Arabidopsis thaliana PDK, [Pyruvate dehydrogenase (acetyl-transferring)] kinase, mitochondrial

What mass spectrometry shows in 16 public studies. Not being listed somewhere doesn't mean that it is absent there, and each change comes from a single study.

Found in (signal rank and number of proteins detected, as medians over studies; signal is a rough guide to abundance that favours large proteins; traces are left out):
• rosette: #1600 of 2500 (1 study)
• whole plant: #2700 of 5600 (4 studies, 1600 to 4000)
• leaf: #2100 of 3500 (2 studies, 1900 to 2300)
• shoot: #2700 of 4500 (2 studies, 1900 to 3600)
• seedling: #3600 of 6100 (5 studies, 2300 to 4200)
• seed: #5400 of 7800 (1 study)

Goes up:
• Arabidopsis thaliana plants; carbon starvation vs control with carbon, in atg5 knockout: 1.7× (n=4)
• Arabidopsis thaliana plants; carbon starvation vs control with carbon, in atg7 knockout: 2× (n=4)

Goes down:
• Arabidopsis thaliana plants; nitrogen starvation vs control with nitrogen, in atg7 knockout: 1.5× (n=4)

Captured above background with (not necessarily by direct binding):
• mitochondria from flower buds of Arabidopsis thaliana expressing the IMTACT construct; IMTACT affinity-purified vs crude mitochondrial fraction, flower buds: 3.1× (n=4)
• mRACE affinity purifications from Arabidopsis thaliana root cultures; mRACE pull-down of MTF-labelled mitochondria vs wild-type negative control, root cultures: 2.4× (n=3)